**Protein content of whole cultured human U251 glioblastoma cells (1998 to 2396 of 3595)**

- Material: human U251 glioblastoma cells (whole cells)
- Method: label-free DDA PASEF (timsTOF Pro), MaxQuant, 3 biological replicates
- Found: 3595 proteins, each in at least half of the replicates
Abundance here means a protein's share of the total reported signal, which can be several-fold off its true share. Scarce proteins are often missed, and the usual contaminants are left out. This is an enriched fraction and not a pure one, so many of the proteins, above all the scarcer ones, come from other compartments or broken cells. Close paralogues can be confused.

ARF5 (ADP-ribosylation factor 5): 35 ppm; HEBP2 (Heme-binding protein 2): 35 ppm; PIGT (GPI-anchor transamidase component PIGT): 35 ppm; NT5DC3 (5'-nucleotidase domain-containing protein 3): 35 ppm; POLR1C (DNA-directed RNA polymerases I and III subunit RPAC1): 35 ppm; ARL3 (ADP-ribosylation factor-like protein 3): 35 ppm; EIF2B2 (Translation initiation factor eIF2B subunit beta): 35 ppm; NF2 (Merlin): 35 ppm; IVD (Isovaleryl-CoA dehydrogenase, mitochondrial): 35 ppm; PITPNB (Phosphatidylinositol transfer protein beta isoform): 35 ppm; NUP188 (Nucleoporin NUP188): 35 ppm; HGH1 (Protein HGH1 homolog): 35 ppm; C12orf57 (Protein C10): 35 ppm; UMPS (Uridine 5'-monophosphate synthase): 35 ppm; SCRIB (Protein scribble homolog): 35 ppm; SCAMP1 (Secretory carrier-associated membrane protein 1): 35 ppm; CARS1 (Cysteine--tRNA ligase, cytoplasmic): 35 ppm; ATXN10 (Ataxin-10): 35 ppm; CZIB (CXXC motif containing zinc binding protein): 35 ppm; RAP2C/RAP2A (Ras-related protein Rap-2c): 35 ppm.
RHOB (Rho-related GTP-binding protein RhoB): 35 ppm; LAMB1 (Laminin subunit beta-1): 35 ppm; LAMTOR2 (Ragulator complex protein LAMTOR2): 35 ppm; COX17 (Cytochrome c oxidase copper chaperone): 35 ppm; SKIC3 (Superkiller complex protein 3): 35 ppm; SUMO3 (Small ubiquitin-related modifier 3): 34 ppm; SRSF5 (Serine/arginine-rich splicing factor 5): 34 ppm; NDUFB7 (NADH dehydrogenase [ubiquinone] 1 beta subcomplex subunit 7): 34 ppm; ERLIN2 (Erlin-2): 34 ppm; NAA15 (N-alpha-acetyltransferase 15, NatA auxiliary subunit): 34 ppm; ABCC3 (ATP-binding cassette sub-family C member 3): 34 ppm; TAPBP (Tapasin): 34 ppm; FAM98A (Protein FAM98A): 34 ppm; NNMT (Nicotinamide N-methyltransferase): 34 ppm; MFAP1 (Microfibrillar-associated protein 1): 34 ppm; ELAC2 (Zinc phosphodiesterase ELAC protein 2): 34 ppm; ARHGEF2 (Rho guanine nucleotide exchange factor 2): 34 ppm; NDRG1 (Protein NDRG1): 34 ppm; IFI16 (Gamma-interferon-inducible protein 16): 34 ppm; RAB35 (Ras-related protein Rab-35): 34 ppm.
FTSJ3 (pre-rRNA 2'-O-ribose RNA methyltransferase FTSJ3): 34 ppm; DCAF7 (DDB1- and CUL4-associated factor 7): 34 ppm; EIF2B3 (Translation initiation factor eIF2B subunit gamma): 34 ppm; PHF5A (PHD finger-like domain-containing protein 5A): 34 ppm; MRPL58 (Large ribosomal subunit protein mL62): 34 ppm; HMGCL (Hydroxymethylglutaryl-CoA lyase, mitochondrial): 34 ppm; BROX (BRO1 domain-containing protein BROX): 34 ppm; TRIM2 (Tripartite motif-containing protein 2): 34 ppm; NHLRC2 (NHL repeat-containing protein 2): 33 ppm; PRPSAP1 (Phosphoribosyl pyrophosphate synthase-associated protein 1): 33 ppm; NAA50 (N-alpha-acetyltransferase 50): 33 ppm; WDR82 (WD repeat-containing protein 82): 33 ppm; ATP6AP1 (V-type proton ATPase subunit S1): 33 ppm; ARPP19 (cAMP-regulated phosphoprotein 19): 33 ppm; RTN1 (Reticulon-1): 33 ppm; UCHL5 (Ubiquitin carboxyl-terminal hydrolase isozyme L5): 33 ppm; CHMP2A (Charged multivesicular body protein 2a): 33 ppm; ZC3H15 (Zinc finger CCCH domain-containing protein 15): 33 ppm; NDUFS4 (NADH dehydrogenase [ubiquinone] iron-sulfur protein 4, mitochondrial): 33 ppm; SCAMP4 (Secretory carrier-associated membrane protein 4): 33 ppm.
APOL2 (Apolipoprotein L2): 33 ppm; SUGP2 (SURP and G-patch domain-containing protein 2): 33 ppm; NAPG (Gamma-soluble NSF attachment protein): 33 ppm; CSK (Tyrosine-protein kinase CSK): 33 ppm; RAB5A (Ras-related protein Rab-5A): 33 ppm; TBC1D15 (TBC1 domain family member 15): 33 ppm; PIP4K2C (Phosphatidylinositol 5-phosphate 4-kinase type-2 gamma): 33 ppm; H1-3 (Histone H1.3): 33 ppm; KIF11 (Kinesin-like protein KIF11): 32 ppm; GFUS (GDP-L-fucose synthase): 32 ppm; L3HYPDH (Trans-3-hydroxy-L-proline dehydratase): 32 ppm; NPEPL1 (Probable aminopeptidase NPEPL1): 32 ppm; PTPN11 (Tyrosine-protein phosphatase non-receptor type 11): 32 ppm; PNPO (Pyridoxine-5'-phosphate oxidase): 32 ppm; ASAH1 (Acid ceramidase): 32 ppm; CSTF3 (Cleavage stimulation factor subunit 3): 32 ppm; SURF4 (Surfeit locus protein 4): 32 ppm; CNPY3 (Protein canopy homolog 3): 32 ppm; CAPN5 (Calpain-5): 32 ppm; RAD23A (UV excision repair protein RAD23 homolog A): 32 ppm.
TNFRSF12A (Tumor necrosis factor receptor superfamily member 12A): 32 ppm; GNL1 (Guanine nucleotide-binding protein-like 1): 32 ppm; AKAP9 (A-kinase anchor protein 9): 32 ppm; METAP1 (Methionine aminopeptidase 1): 32 ppm; PUM1 (Pumilio homolog 1): 32 ppm, seen in 2 of 3; BPNT1 (3'(2'),5'-bisphosphate nucleotidase 1): 32 ppm; ITGA5 (Integrin alpha-5): 32 ppm; FN3KRP (Ketosamine-3-kinase): 32 ppm; TXN2 (Thioredoxin, mitochondrial): 32 ppm; DCTN4 (Dynactin subunit 4): 31 ppm; FDXR (NADPH:adrenodoxin oxidoreductase, mitochondrial): 31 ppm; NOL3 (Nucleolar protein 3): 31 ppm; B3GAT3 (Galactosylgalactosylxylosylprotein 3-beta-glucuronosyltransferase 3): 31 ppm, seen in 2 of 3; EXOSC8 (Exosome complex component RRP43): 31 ppm; CHERP (Calcium homeostasis endoplasmic reticulum protein): 31 ppm; MAP4K4 (Mitogen-activated protein kinase kinase kinase kinase 4): 31 ppm; MMGT1 (ER membrane protein complex subunit 5): 31 ppm; SMARCB1 (SWI/SNF-related matrix-associated actin-dependent regulator of chromatin subfamily B member 1): 31 ppm; ANXA3 (Annexin A3): 31 ppm; SLC30A7 (Zinc transporter 7): 31 ppm.
SLC38A2 (Sodium-coupled neutral amino acid symporter 2): 31 ppm; NFS1 (Cysteine desulfurase): 31 ppm; ALDH16A1 (Aldehyde dehydrogenase family 16 member A1): 31 ppm; CDK5 (Cyclin-dependent kinase 5): 31 ppm; PRPF38A (Pre-mRNA-splicing factor 38A): 31 ppm; MRPL3 (Large ribosomal subunit protein uL3m): 31 ppm; RHOT2 (Mitochondrial Rho GTPase 2): 31 ppm; MOGS (Mannosyl-oligosaccharide glucosidase): 31 ppm; MCAM (Cell surface glycoprotein MUC18): 31 ppm; NDUFAF3 (NADH dehydrogenase [ubiquinone] 1 alpha subcomplex assembly factor 3): 31 ppm; SEPTIN10 (Septin-10): 31 ppm; FAM98B (Protein FAM98B): 31 ppm; ABI2 (Abl interactor 2): 31 ppm; CC2D1A (Coiled-coil and C2 domain-containing protein 1A): 31 ppm; PAIP1 (Polyadenylate-binding protein-interacting protein 1): 31 ppm; PNP (Purine nucleoside phosphorylase): 31 ppm; MAD1L1 (Mitotic spindle assembly checkpoint protein MAD1): 31 ppm; STX8 (Syntaxin-8): 30 ppm; SPCS3 (Signal peptidase complex subunit 3): 30 ppm; ILK (Scaffold protein ILK): 30 ppm.
NLN (Neurolysin, mitochondrial): 30 ppm; HMOX1 (Heme oxygenase 1): 30 ppm; CPSF2 (Cleavage and polyadenylation specificity factor subunit 2): 30 ppm; RPS27L (Ribosomal protein eS27-like): 30 ppm; KGD4 (Alpha-ketoglutarate dehydrogenase component 4): 30 ppm; MRPS28 (Small ribosomal subunit protein bS1m): 30 ppm; PSPH (Phosphoserine phosphatase): 30 ppm; SNX4 (Sorting nexin-4): 30 ppm; RAB5B (Ras-related protein Rab-5B): 30 ppm; ARFGAP2 (ADP-ribosylation factor GTPase-activating protein 2): 30 ppm; AP3D1 (AP-3 complex subunit delta-1): 30 ppm; CHLSN (Protein cholesin): 30 ppm; CARS2 (Probable cysteine--tRNA ligase, mitochondrial): 30 ppm; NFIC (Nuclear factor 1 C-type): 30 ppm; WDR77 (Methylosome protein WDR77): 30 ppm; ABHD12 (Lysophosphatidylserine lipase ABHD12): 30 ppm; PRRC2A (Protein PRRC2A): 30 ppm; RRAGA/RRAGB (Ras-related GTP-binding protein A): 30 ppm; ATP2C1 (Calcium-transporting ATPase type 2C member 1): 30 ppm; PRP4K (Serine/threonine-protein kinase PRP4 homolog): 30 ppm.
PSIP1 (PC4 and SFRS1-interacting protein): 30 ppm; YTHDC1 (YTH domain-containing protein 1): 30 ppm; GAA (Lysosomal alpha-glucosidase): 30 ppm; SLC7A11 (Cystine/glutamate transporter): 30 ppm; AP3S1 (AP-3 complex subunit sigma-1): 30 ppm; PTDSS1 (Phosphatidylserine synthase 1): 29 ppm; GSDMD (Gasdermin-D): 29 ppm; NOP2 (28S rRNA (cytosine(4447)-C(5))-methyltransferase): 29 ppm; RBM17 (Splicing factor 45): 29 ppm; EXOC1 (Exocyst complex component 1): 29 ppm; CNRIP1 (CB1 cannabinoid receptor-interacting protein 1): 29 ppm; GRWD1 (Glutamate-rich WD repeat-containing protein 1): 29 ppm; ECD (Protein ecdysoneless homolog): 29 ppm; IGSF8 (Immunoglobulin superfamily member 8): 29 ppm; PPP1R2/PPP1R2B (Protein phosphatase inhibitor 2): 29 ppm; GPX4 (Phospholipid hydroperoxide glutathione peroxidase GPX4): 29 ppm; QDPR (Dihydropteridine reductase): 29 ppm; LMO7 (LIM domain only protein 7): 29 ppm; MIX23 (Protein MIX23): 29 ppm; LANCL2 (LanC-like protein 2): 29 ppm.
SORT1 (Sortilin): 29 ppm; CTNNBL1 (Beta-catenin-like protein 1): 29 ppm; DAB2 (Disabled homolog 2): 29 ppm; PFKM (ATP-dependent 6-phosphofructokinase, muscle type): 29 ppm; YLPM1 (YLP motif-containing protein 1): 29 ppm; CHD4/CHD5 (Chromodomain-helicase-DNA-binding protein 4): 29 ppm; SNX18 (Sorting nexin-18): 29 ppm; ENDOD1 (Endonuclease domain-containing 1 protein): 29 ppm; PSME3IP1 (PSME3-interacting protein): 29 ppm; HRAS (GTPase HRas): 29 ppm; STXBP3 (Syntaxin-binding protein 3): 29 ppm; ADPGK (ADP-dependent glucokinase): 29 ppm; MTX1 (Metaxin-1): 29 ppm; ARL2 (ADP-ribosylation factor-like protein 2): 28 ppm; RRP9 (U3 small nucleolar RNA-interacting protein 2): 28 ppm; HNRNPLL (Heterogeneous nuclear ribonucleoprotein L-like): 28 ppm; NOP58 (Nucleolar protein 58): 28 ppm; IRF2BP2 (Interferon regulatory factor 2-binding protein 2): 28 ppm; TMEM30A (Cell cycle control protein 50A): 28 ppm; CLCN7 (H(+)/Cl(-) exchange transporter 7): 28 ppm.
CD151 (CD151 antigen): 28 ppm, seen in 2 of 3; POLD2 (DNA polymerase delta subunit 2): 28 ppm; TBL3 (Transducin beta-like protein 3): 28 ppm; LRRC8A (Volume-regulated anion channel subunit LRRC8A): 28 ppm; PDCD10 (Programmed cell death protein 10): 28 ppm; XPO5 (Exportin-5): 28 ppm; GNL3 (Guanine nucleotide-binding protein-like 3): 28 ppm; TPMT (Thiopurine S-methyltransferase): 28 ppm; HEBP1 (Heme-binding protein 1): 28 ppm; NOP56 (Nucleolar protein 56): 28 ppm; SAMHD1 (Deoxynucleoside triphosphate triphosphohydrolase SAMHD1): 28 ppm; TSNAX (Translin-associated protein X): 28 ppm; NPC1 (NPC intracellular cholesterol transporter 1): 28 ppm, seen in 2 of 3; RRP15 (RRP15-like protein): 28 ppm; EXOSC10 (Exosome complex component 10): 28 ppm; ABHD11 (sn-1-specific diacylglycerol lipase ABHD11): 28 ppm; CNOT1 (CCR4-NOT transcription complex subunit 1): 28 ppm; PARP14 (Protein mono-ADP-ribosyltransferase PARP14): 28 ppm; UAP1 (UDP-N-acetylhexosamine pyrophosphorylase): 28 ppm; TMX2 (Thioredoxin-related transmembrane protein 2): 28 ppm.
POLDIP3 (Polymerase delta-interacting protein 3): 28 ppm; PPP1R12C (Protein phosphatase 1 regulatory subunit 12C): 28 ppm, seen in 2 of 3; PQBP1 (Polyglutamine-binding protein 1): 28 ppm; PIR (Pirin): 28 ppm; MRPS25 (Small ribosomal subunit protein mS25): 28 ppm; DNPEP (Aspartyl aminopeptidase): 28 ppm; SH3PXD2B (SH3 and PX domain-containing protein 2B): 28 ppm; RELA (Transcription factor p65): 28 ppm; SAP18 (Histone deacetylase complex subunit SAP18): 28 ppm, seen in 2 of 3; PAF1 (RNA polymerase II-associated factor 1 homolog): 28 ppm; AFG3L2 (Mitochondrial inner membrane m-AAA protease component AFG3L2): 27 ppm; DHX30 (ATP-dependent RNA helicase DHX30): 27 ppm; MPP1 (55 kDa erythrocyte membrane protein): 27 ppm; DIP2B (Disco-interacting protein 2 homolog B): 27 ppm; ARF6 (ADP-ribosylation factor 6): 27 ppm; NEXN (Nexilin): 27 ppm; KYAT3 (Kynurenine--oxoglutarate transaminase 3): 27 ppm; PDS5A (Sister chromatid cohesion protein PDS5 homolog A): 27 ppm; UBQLN2 (Ubiquilin-2): 27 ppm; COX7A2L (Cytochrome c oxidase subunit 7A2-like, mitochondrial): 27 ppm.
WBP2 (WW domain-binding protein 2): 27 ppm, seen in 2 of 3; BIN1 (Myc box-dependent-interacting protein 1): 27 ppm; PREB (Guanine nucleotide-exchange factor SEC12): 27 ppm; DARS2 (Aspartate--tRNA ligase, mitochondrial): 27 ppm; CCDC50 (Coiled-coil domain-containing protein 50): 27 ppm; RRAGC/RRAGD (Ras-related GTP-binding protein C): 27 ppm; CLPTM1L (Lipid scramblase CLPTM1L): 27 ppm; DNAJB12 (DnaJ homolog subfamily B member 12): 27 ppm; POLD1 (DNA polymerase delta catalytic subunit): 27 ppm; PTPRK (Receptor-type tyrosine-protein phosphatase kappa): 27 ppm; DHFR/DHFR2 (Dihydrofolate reductase): 27 ppm; RALB (Ras-related protein Ral-B): 27 ppm; HTRA2 (Serine protease HTRA2, mitochondrial): 27 ppm; SNRPB2 (U2 small nuclear ribonucleoprotein B''): 27 ppm; COX20 (Cytochrome c oxidase assembly protein COX20, mitochondrial): 27 ppm; PIPOX (Peroxisomal sarcosine oxidase): 27 ppm; CDC42EP4 (Cdc42 effector protein 4): 27 ppm; SF3B6 (Splicing factor 3B subunit 6): 27 ppm; BTF3L4 (Transcription factor BTF3 homolog 4): 27 ppm, seen in 2 of 3; SYNGR2 (Synaptogyrin-2): 27 ppm.
RBX1 (E3 ubiquitin-protein ligase RBX1): 27 ppm; S100A16 (Protein S100-A16): 27 ppm; IKBKG (NF-kappa-B essential modulator): 27 ppm; VPS26B (Vacuolar protein sorting-associated protein 26B): 27 ppm; DNAJB4 (DnaJ homolog subfamily B member 4): 27 ppm; LACTB2 (Endoribonuclease LACTB2): 27 ppm; LSM14A (Protein LSM14 homolog A): 26 ppm; GNS (N-acetylglucosamine-6-sulfatase): 26 ppm, seen in 2 of 3; GADD45GIP1 (Large ribosomal subunit protein mL64): 26 ppm; MAP2K1 (Dual specificity mitogen-activated protein kinase kinase 1): 26 ppm; SMARCC1 (SWI/SNF complex subunit SMARCC1): 26 ppm, seen in 2 of 3; AIDA (Axin interactor, dorsalization-associated protein): 26 ppm; CEP55 (Centrosomal protein of 55 kDa): 26 ppm; MRPL43 (Large ribosomal subunit protein mL43): 26 ppm; NDUFAB1 (Acyl carrier protein, mitochondrial): 26 ppm; MAK16 (Protein MAK16 homolog): 26 ppm; HSPA14 (Heat shock 70 kDa protein 14): 26 ppm; NEU1 (Sialidase-1): 26 ppm; XPO7 (Exportin-7): 26 ppm; NDUFB3 (NADH dehydrogenase [ubiquinone] 1 beta subcomplex subunit 3): 26 ppm.
VCPIP1 (Deubiquitinating protein VCPIP1): 26 ppm; GBA1 (Lysosomal acid glucosylceramidase): 26 ppm; MRPL53 (Large ribosomal subunit protein mL53): 26 ppm; LMBRD1 (Lysosomal cobalamin transport escort protein LMBD1): 26 ppm; CLN6 (Ceroid-lipofuscinosis neuronal protein 6): 26 ppm; ZRANB2 (Zinc finger Ran-binding domain-containing protein 2): 26 ppm; CDKN2AIP (CDKN2A-interacting protein): 26 ppm; GOSR1 (Golgi SNAP receptor complex member 1): 26 ppm; HBS1L (HBS1-like protein): 26 ppm; DPM3 (Dolichol-phosphate mannosyltransferase subunit 3): 26 ppm; PHPT1 (14 kDa phosphohistidine phosphatase): 26 ppm; RING1 (E3 ubiquitin-protein ligase RING1): 26 ppm; PAXX (Protein PAXX): 26 ppm; MRPL23 (Large ribosomal subunit protein uL23m): 26 ppm; SVIL (Supervillin): 26 ppm; USP48 (Ubiquitin carboxyl-terminal hydrolase 48): 26 ppm; ZC3HC1 (Zinc finger C3HC-type protein 1): 26 ppm; PIGK (GPI-anchor transamidase): 26 ppm; POFUT2 (GDP-fucose protein O-fucosyltransferase 2): 26 ppm; FYCO1 (FYVE and coiled-coil domain-containing protein 1): 26 ppm, seen in 2 of 3.
FMR1 (Fragile X messenger ribonucleoprotein 1): 26 ppm; CLPB (Mitochondrial disaggregase): 26 ppm; HOOK3 (Protein Hook homolog 3): 25 ppm; MINPP1 (Multiple inositol polyphosphate phosphatase 1): 25 ppm; EXOC7 (Exocyst complex component 7): 25 ppm; TPP1 (Tripeptidyl-peptidase 1): 25 ppm; FBLIM1 (Filamin-binding LIM protein 1): 25 ppm; DYNLT1 (Dynein light chain Tctex-type 1): 25 ppm; STRN4 (Striatin-4): 25 ppm; UBE2D3/UBE2D4/UBE2D1 (Ubiquitin-conjugating enzyme E2 D3): 25 ppm; PLCG1 (1-phosphatidylinositol 4,5-bisphosphate phosphodiesterase gamma-1): 25 ppm; TCOF1 (Treacle protein): 25 ppm; NDUFA7 (NADH dehydrogenase [ubiquinone] 1 alpha subcomplex subunit 7): 25 ppm; TERF2IP (Telomeric repeat-binding factor 2-interacting protein 1): 25 ppm; TAB1 (TGF-beta-activated kinase 1 and MAP3K7-binding protein 1): 25 ppm; COA6 (Cytochrome c oxidase assembly factor 6 homolog): 25 ppm; MTHFD2 (Bifunctional methylenetetrahydrofolate dehydrogenase/cyclohydrolase, mitochondrial): 25 ppm; FXN (Frataxin, mitochondrial): 25 ppm; TENM2 (Teneurin-2): 25 ppm; BANF1 (Barrier-to-autointegration factor): 25 ppm.
YIPF5 (Protein YIPF5): 25 ppm; ITCH (E3 ubiquitin-protein ligase Itchy homolog): 25 ppm; TOR1A (Torsin-1A): 25 ppm; LSG1 (Large subunit GTPase 1 homolog): 25 ppm; SEL1L (Protein sel-1 homolog 1): 25 ppm; PBK (Lymphokine-activated killer T-cell-originated protein kinase): 25 ppm; MAN2A1 (Alpha-mannosidase 2): 25 ppm; RPAP3 (RNA polymerase II-associated protein 3): 25 ppm; PPID (Peptidyl-prolyl cis-trans isomerase D): 24 ppm; PPP3CA (Protein phosphatase 3 catalytic subunit alpha): 24 ppm; TRMT10C (tRNA methyltransferase 10 homolog C): 24 ppm; FIS1 (Mitochondrial fission 1 protein): 24 ppm; CASP3 (Caspase-3): 24 ppm; ASNS (Asparagine synthetase [glutamine-hydrolyzing]): 24 ppm; SNAPIN (SNARE-associated protein Snapin): 24 ppm; RABGGTB (Geranylgeranyl transferase type-2 subunit beta): 24 ppm; SLC25A12 (Electrogenic aspartate/glutamate antiporter SLC25A12, mitochondrial): 24 ppm; TBK1 (Serine/threonine-protein kinase TBK1): 24 ppm; KPNA6 (Importin subunit alpha-7): 24 ppm; WASF2 (Actin-binding protein WASF2): 24 ppm.
IGFBP2 (Insulin-like growth factor-binding protein 2): 24 ppm; LZIC (Protein LZIC): 24 ppm; FAM162A (Protein FAM162A): 24 ppm; ACAP2 (Arf-GAP with coiled-coil, ANK repeat and PH domain-containing protein 2): 24 ppm; MCU (Calcium uniporter protein, mitochondrial): 24 ppm; MRPS34 (Small ribosomal subunit protein mS34): 24 ppm; APOOL (MICOS complex subunit MIC27): 24 ppm; MRPL17 (Large ribosomal subunit protein bL17m): 24 ppm; EHBP1 (EH domain-binding protein 1): 24 ppm; DRG2 (Developmentally-regulated GTP-binding protein 2): 24 ppm; APOO (MICOS complex subunit MIC26): 24 ppm; UBE2S (Ubiquitin-conjugating enzyme E2 S): 24 ppm; THOC1 (THO complex subunit 1): 24 ppm; MTCH1 (Mitochondrial carrier homolog 1): 24 ppm; TUBGCP2 (Gamma-tubulin complex component 2): 24 ppm; VPS45 (Vacuolar protein sorting-associated protein 45): 24 ppm; MRPL18 (Large ribosomal subunit protein uL18m): 24 ppm; H1-10 (Histone H1.10): 23 ppm; CERS2 (Ceramide synthase 2): 23 ppm; VAC14 (Protein VAC14 homolog): 23 ppm.
SNX9 (Sorting nexin-9): 23 ppm; NTMT1 (N-terminal Xaa-Pro-Lys N-methyltransferase 1): 23 ppm; WDR18 (WD repeat-containing protein 18): 23 ppm; GTPBP4 (GTP-binding protein 4): 23 ppm; MRPL57 (Large ribosomal subunit protein mL63): 23 ppm; TIMM10 (Mitochondrial import inner membrane translocase subunit Tim10): 23 ppm; ARG1 (Arginase-1): 23 ppm, seen in 2 of 3; DCTN3 (Dynactin subunit 3): 23 ppm; GGH (Gamma-glutamyl hydrolase): 23 ppm; TRAM1 (Translocating chain-associated membrane protein 1): 23 ppm; ZFYVE16 (Zinc finger FYVE domain-containing protein 16): 23 ppm; SLC6A6 (Sodium- and chloride-dependent taurine transporter): 23 ppm; ACOT8 (Acyl-coenzyme A thioesterase 8): 23 ppm; SNRPC (U1 small nuclear ribonucleoprotein C): 23 ppm; MTCL1 (Microtubule cross-linking factor 1): 23 ppm; RDH14 (Retinol dehydrogenase 14): 23 ppm; MYEF2 (Myelin expression factor 2): 23 ppm; NCBP3 (Nuclear cap-binding protein subunit 3): 23 ppm; MICOS13 (MICOS complex subunit MIC13): 23 ppm; SLC44A1 (Choline transporter-like protein 1): 23 ppm.
PDCD6 (Programmed cell death protein 6): 23 ppm, seen in 2 of 3; MRPL13 (Large ribosomal subunit protein uL13m): 23 ppm; RAB12 (Ras-related protein Rab-12): 23 ppm; TOM1 (Target of Myb1 membrane trafficking protein): 23 ppm; KANK2 (KN motif and ankyrin repeat domain-containing protein 2): 23 ppm; CHMP6 (Charged multivesicular body protein 6): 23 ppm; TPBG (Trophoblast glycoprotein): 23 ppm; RSF1 (Remodeling and spacing factor 1): 23 ppm; AKT1S1 (Proline-rich AKT1 substrate 1): 23 ppm; ZW10 (Centromere/kinetochore protein zw10 homolog): 23 ppm; ECI2 (Enoyl-CoA delta isomerase 2): 23 ppm; GTF2F2 (General transcription factor IIF subunit 2): 23 ppm; TRIM4 (E3 ubiquitin-protein ligase TRIM4): 22 ppm; HIBCH (3-hydroxyisobutyryl-CoA hydrolase, mitochondrial): 22 ppm; MRPS17 (Small ribosomal subunit protein uS17m): 22 ppm; WDR12 (Ribosome biogenesis protein WDR12): 22 ppm; TGOLN2 (Trans-Golgi network integral membrane protein 2): 22 ppm; LSM6 (U6 snRNA-associated Sm-like protein LSm6): 22 ppm; AGFG1 (Arf-GAP domain and FG repeat-containing protein 1): 22 ppm; PARVA (Alpha-parvin): 22 ppm.
WARS2 (Tryptophan--tRNA ligase, mitochondrial): 22 ppm, seen in 2 of 3; RAB23 (Ras-related protein Rab-23): 22 ppm; RAB3GAP1 (Rab3 GTPase-activating protein catalytic subunit): 22 ppm; HSPA4L (Heat shock 70 kDa protein 4L): 22 ppm; UBXN6 (UBX domain-containing protein 6): 22 ppm; NDUFB8 (NADH dehydrogenase [ubiquinone] 1 beta subcomplex subunit 8, mitochondrial): 22 ppm; LYRM7 (Complex III assembly factor LYRM7): 22 ppm; AP1S1 (AP-1 complex subunit sigma-1A): 22 ppm; DDX24 (ATP-dependent RNA helicase DDX24): 22 ppm; MRPS27 (Small ribosomal subunit protein mS27): 22 ppm; SLIT2 (Slit homolog 2 protein): 22 ppm; PLCB3 (1-phosphatidylinositol 4,5-bisphosphate phosphodiesterase beta-3): 22 ppm; PLPBP (Pyridoxal phosphate homeostasis protein): 22 ppm; GPT2 (Alanine aminotransferase 2): 22 ppm; KIF2A (Kinesin-like protein KIF2A): 22 ppm; GUK1 (Guanylate kinase): 22 ppm; RAVER1 (Ribonucleoprotein PTB-binding 1): 22 ppm, seen in 2 of 3; SEC62 (Translocation protein SEC62): 22 ppm; KIF4A/KIF4B (Chromosome-associated kinesin KIF4A): 22 ppm.